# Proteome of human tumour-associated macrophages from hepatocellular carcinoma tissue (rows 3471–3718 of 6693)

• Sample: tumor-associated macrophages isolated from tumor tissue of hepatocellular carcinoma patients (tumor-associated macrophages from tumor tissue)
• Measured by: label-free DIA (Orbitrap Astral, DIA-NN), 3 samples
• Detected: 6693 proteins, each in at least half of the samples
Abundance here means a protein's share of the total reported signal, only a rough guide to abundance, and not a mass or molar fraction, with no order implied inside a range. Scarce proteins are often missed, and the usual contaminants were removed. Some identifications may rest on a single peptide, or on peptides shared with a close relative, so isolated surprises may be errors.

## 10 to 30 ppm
ATP-binding cassette sub-family B member 6 (ABCB6); ATP-binding cassette sub-family D member 1 (ABCD1); ATP-binding cassette sub-family F member 2 (ABCF2); Lysophosphatidylserine lipase ABHD12 (ABHD12); Arf-GAP with coiled-coil, ANK repeat and PH domain-containing protein 2 (ACAP2); Cytoplasmic aconitate hydratase (ACO1); Tartrate-resistant acid phosphatase type 5 (ACP5); Malonate--CoA ligase ACSF3, mitochondrial (ACSF3).
Long-chain-fatty-acid--CoA ligase 5 (ACSL5); Double-stranded RNA-specific editase 1 (ADARB1); Protein argonaute-2 (AGO2); Aminoacyl tRNA synthase complex-interacting multifunctional protein 2 (AIMP2); A-kinase anchor protein 17A (AKAP17A); Methylmalonate-semialdehyde/malonate-semialdehyde dehydrogenase [acylating], mitochondrial (ALDH6A1); AMP deaminase 2 (AMPD2); Pancreatic alpha-amylase (AMY2A).
Alpha-amylase 2B (AMY2B); Anaphase-promoting complex subunit 7 (ANAPC7); AP-1 complex subunit gamma-1 (AP1G1); ADP-ribosylation factor GTPase-activating protein 3 (ARFGAP3); ADP-ribosylation factor-like protein 2 (ARL2); Histone chaperone ASF1A (ASF1A); Cysteine protease ATG4B (ATG4B); 2-oxoisovalerate dehydrogenase subunit beta, mitochondrial (BCKDHB).
Apoptosis facilitator Bcl-2-like protein 14 (BCL2L14); BMP-2-inducible protein kinase (BMP2K); Peregrin (BRPF1); Bone marrow stromal antigen 2 (BST2); Butyrophilin subfamily 2 member A1 (BTN2A1); Ester hydrolase C11orf54 (C11orf54); Protein C10 (C12orf57); Phospholipid transfer protein C2CD2L (C2CD2L).
Calpain-2 catalytic subunit (CAPN2); Chromobox protein homolog 8 (CBX8); Myeloid cell surface antigen CD33 (CD33); Major centromere autoantigen B (CENPB); MICOS complex subunit MIC25 (CHCHD6); Charged multivesicular body protein 2b (CHMP2B); Calmegin (CLGN); Protein canopy homolog 4 (CNPY4).
Centlein (CNTLN); Carboxypeptidase M (CPM); RNA polymerase-associated protein CTR9 homolog (CTR9); Cullin-4A (CUL4A); Doublecortin domain containing 1 (DCDC1); Doublecortin domain-containing protein 2 (DCDC2); Deoxycytidylate deaminase (DCTD); DCN1-like protein 1 (DCUN1D1).
Probable ATP-dependent RNA helicase DDX49 (DDX49); 7-dehydrocholesterol reductase (DHCR7); Distal membrane-arm assembly complex protein 2 (DMAC2); DnaJ heat shock protein family (Hsp40) member B6 (DNAJB6); Aspartyl aminopeptidase (DNPEP); Dedicator of cytokinesis protein 10 (DOCK10); Zinc finger protein DPF3 (DPF3); Nondiscriminating glutamyl-tRNA synthetase EARS2, mitochondrial (EARS2).
Eukaryotic translation elongation factor 1 epsilon-1 (EEF1E1); Eukaryotic translation initiation factor 3 subunit C (EIF3C); Eukaryotic translation initiation factor 5B (EIF5B); Elongin-A (ELOA); Endoplasmic reticulum-Golgi intermediate compartment protein 3 (ERGIC3); Junctional adhesion molecule A (F11R); Protein FAM107B (FAM107B); Protein FAM83H (FAM83H).
FAST kinase domain-containing protein 5, mitochondrial (FASTKD5); Protocadherin Fat 1 (FAT1); Fibulin-1 (FBLN1); Flotillin-2 (FLOT2); Formin-like protein 1 (FMNL1); Fibronectin type-III domain-containing protein 3A (FNDC3A); Glutamate carboxypeptidase 2 (FOLH1); 40S small subunit processome assembly factor 1 (FSAF1).
Galactokinase (GALK1); Galactokinase 2 (GALK2); Polypeptide N-acetylgalactosaminyltransferase 4 (GALNT4); FAD-linked sulfhydryl oxidase ALR (GFER); Guanine nucleotide-binding protein subunit alpha-13 (GNA13); G patch domain-containing protein 8 (GPATCH8); Protein GPR108 (GPR108); Glutamate receptor ionotropic, NMDA 3B (GRIN3B).
Gasdermin-D (GSDMD); maleylacetoacetate isomerase (GSTZ1); Histone H2A type 2-C (H2AC20); Factor VII-activating protease (HABP2); Probable E3 ubiquitin-protein ligase HERC4 (HERC4); Heparan-alpha-glucosaminide N-acetyltransferase (HGSNAT); High mobility group nucleosome-binding domain-containing protein 5 (HMGN5); Iron-sulfur cluster assembly factor IBA57, mitochondrial (IBA57).
Insulin-degrading enzyme (IDE); Integrator complex subunit 11 (INTS11); Integrator complex subunit 3 (INTS3); Importin-4 (IPO4); Interferon regulatory factor 2 (IRF2); Integrin alpha-3 (ITGA3); Inosine triphosphate pyrophosphatase (ITPA); Histone acetyltransferase (KAT7).
BTB/POZ domain-containing protein KCTD9 (KCTD9); Lysine-specific demethylase 3B (KDM3B); Kinesin light chain (KLC1); LanC-like protein 2 (LANCL2); Low-density lipoprotein receptor (LDLR); Leukocyte receptor cluster member 8 (LENG8); RNA polymerase-associated protein LEO1 (LEO1); Lysophosphatidylcholine acyltransferase 2 (LPCAT2).
Volume-regulated anion channel subunit LRRC8A (LRRC8A); Volume-regulated anion channel subunit LRRC8C (LRRC8C); Cation-dependent mannose-6-phosphate receptor (M6PR); Macoilin (MACO1); Transcription factor MafG (MAFG); MAP7 domain-containing protein 1 (MAP7D1); Mitogen-activated protein kinase 14 (MAPK14); MAU2 chromatid cohesion factor homolog (MAU2).
Midasin (MDN1); Mediator of RNA polymerase II transcription subunit 13-like (MED13L); Mediator of RNA polymerase II transcription subunit 15 (MED15); Myocyte enhancer factor 2A (MEF2A); Melanotransferrin (MELTF); MICAL-like protein 2 (MICALL2); MICOS complex subunit MIC10 (MICOS10); Mitotic deacetylase associated SANT domain protein (MIDEAS).
Mitochondrial intermediate peptidase (MIPEP); Alternative protein MKKS (MKKS); Max-binding protein MNT (MNT); Mortality factor 4 like 1 (MORF4L1); MYC proto-oncogene, bHLH transcription factor (MYC); N-acylethanolamine-hydrolyzing acid amidase (NAAA); Nibrin (NBN); SH2/SH3 adapter protein NCK1 (NCK1).
Nuclear receptor corepressor 1 (NCOR1); Negative elongation factor B (NELFB); Ribosome quality control complex subunit NEMF (NEMF); Sialidase-2 (NEU2); Nuclear transcription factor Y subunit alpha (NFYA); NIF3-like protein 1 (NIF3L1); Nipped-B-like protein (NIPBL); NF-kappa-B-activating protein (NKAP).
Uncharacterized protein NKAPD1 (NKAPD1); Notchless protein homolog 1 (NLE1); Nucleolar complex protein 4 homolog (NOC4L); Glucocorticoid receptor (NR3C1); Sterol-4-alpha-carboxylate 3-dehydrogenase, decarboxylating (NSDHL); 5'-nucleotidase domain-containing protein 2 (NT5DC2); Nuclear pore complex protein Nup85 (NUP85); 2'-5'-oligoadenylate synthase 3 (OAS3).
Optic atrophy 3 protein (OPA3); Transmembrane prolyl 4-hydroxylase (P4HTM); Protein PALS2 (PALS2); Lymphokine-activated killer T-cell-originated protein kinase (PBK); Pre-B-cell leukemia transcription factor-interacting protein 1 (PBXIP1); Peroxisomal trans-2-enoyl-CoA reductase (PECR); Pyroglutamyl-peptidase 1 (PGPEP1); 14 kDa phosphohistidine phosphatase (PHPT1).
PHD and RING finger domain-containing protein 1 (PHRF1); Phosphatidylinositol-4-phosphate 5-kinase type 1 alpha (PIP5K1A); 1-phosphatidylinositol 4,5-bisphosphate phosphodiesterase beta-3 (PLCB3); Pleckstrin homology domain containing B2 (PLEKHB2); RNA-binding protein PNO1 (PNO1); Podocalyxin (PODXL); Platelet basic protein (PPBP); Peptidylprolyl isomerase domain and WD repeat-containing protein 1 (PPWD1).
Proline-rich protein PRCC (PRCC); 26S proteasome non-ATPase regulatory subunit 9 (PSMD9); Proteasome assembly chaperone 1 (PSMG1); Prostaglandin reductase 1 (PTGR1); Prostaglandin reductase 2 (PTGR2); Putative peptidyl-tRNA hydrolase PTRHD1 (PTRHD1); RNA-binding motif, single-stranded-interacting protein 2 (RBMS2); RNA-binding motif protein, X-linked 2 (RBMX2).
Retinol dehydrogenase 11 (RDH11); Transcription factor p65 (RELA); RalBP1-associated Eps domain-containing protein 1 (REPS1); DNA polymerase zeta catalytic subunit (REV3L); GTP-binding protein Rheb (RHEB); RING finger protein 17 (RNF17); E3 ubiquitin-protein ligase RNF170 (RNF170); Reactive oxygen species modulator 1 (ROMO1).
Mitochondrial mRNA pseudouridine synthase RPUSD3 (RPUSD3); RUN and FYVE domain-containing protein 1 (RUFY1); Secretory carrier-associated membrane protein 1 (SCAMP1); Protein sel-1 homolog 1 (SEL1L); Leukocyte elastase inhibitor (SERPINB1); Serpin B6 (SERPINB6); Serpin B9 (SERPINB9); Seizure related 6 homolog like 2 (SEZ6L2).
Protein SHQ1 homolog (SHQ1); Signal-induced proliferation-associated protein 1 (SIPA1); NAD-dependent protein deacylase sirtuin-6 (SIRT6); Spindle and kinetochore-associated protein 3 (SKA3); Solute carrier family 2, facilitated glucose transporter member 1 (SLC2A1); Sodium-coupled neutral amino acid symporter 2 (SLC38A2); Spermine synthase (SMS); Beta-synuclein (SNCB).
Smad nuclear-interacting protein 1 (SNIP1); Sortilin (SORT1); SPATS2-like protein (SPATS2L); Spectrin beta chain, non-erythrocytic 1 (SPTBN1); Syntaxin-18 (STX18); Syntaxin-3 (STX3); Syntaxin-5 (STX5); Switch-associated protein 70 (SWAP70).
Tyrosine-protein kinase SYK (SYK); Tubulin-specific chaperone E (TBCE); TATA-box-binding protein (TBP); Thromboxane-A synthase (TBXAS1); Dimethyladenosine transferase 1, mitochondrial (TFB1M); Alpha-globin transcription factor CP2 (TFCP2); Cytotoxic granule associated RNA binding protein TIA1 (TIA1); Mitochondrial import inner membrane translocase subunit Tim17-B (TIMM17B).
Mitochondrial import inner membrane translocase subunit Tim22 (TIMM22); Complex I assembly factor TIMMDC1, mitochondrial (TIMMDC1); Transmembrane protein 131-like (TMEM131L); Protein kish-A (TMEM167A); Tumor necrosis factor alpha-induced protein 8-like protein 3 (TNFAIP8L3); Target of EGR1 protein 1 (TOE1); Mitochondrial import receptor subunit TOM7 homolog (TOMM7); TOX high mobility group box family member 2 (TOX2).
Tropomyosin 1 (TPM1); Trafficking kinesin protein 1 (TRAK1); Trafficking protein particle complex subunit 2-like protein (TRAPPC2L); Trafficking protein particle complex subunit 4 (TRAPPC4); E3 ubiquitin-protein ligase TRIM23 (TRIM23); E3 ubiquitin/ISG15 ligase TRIM25 (TRIM25); tRNA (uracil-5-)-methyltransferase homolog A (TRMT2A); Tetratricopeptide repeat protein 13 (TTC13).
Tetratricopeptide repeat protein 28 (TTC28); Thioredoxin domain-containing protein 11 (TXNDC11); Thioredoxin-interacting protein (TXNIP); Thioredoxin-like protein 4A (TXNL4A); Protein unc-93 homolog B1 (UNC93B1); Uracil-DNA glycosylase (UNG); Ubiquinol-cytochrome-c reductase complex assembly factor 3 (UQCC3); Protein VAC14 homolog (VAC14).
Vesicle-associated membrane protein 2 (VAMP2); Vesicle-associated membrane protein 7 (VAMP7); Vacuolar protein sorting-associated protein 37A (VPS37A); Vacuolar protein sorting-associated protein 37C (VPS37C); von Willebrand factor A domain-containing protein 3A (VWA3A); WD repeat-containing protein 46 (WDR46); Protein yippee-like 5 (YPEL5); YTH domain-containing family protein 1 (YTHDF1).
Transcriptional repressor protein YY1 (YY1); Transcription factor YY2 (YY2); Zinc finger CCCH-type containing 18 (ZC3H18); Zinc finger CCCH-type containing, antiviral 1 (ZC3HAV1); mRNA decay activator protein ZFP36L2 (ZFP36L2); Zinc finger protein 318 (ZNF318); Zinc finger protein 644 (ZNF644); Zinc finger and SCAN domain containing 32 (ZSCAN32).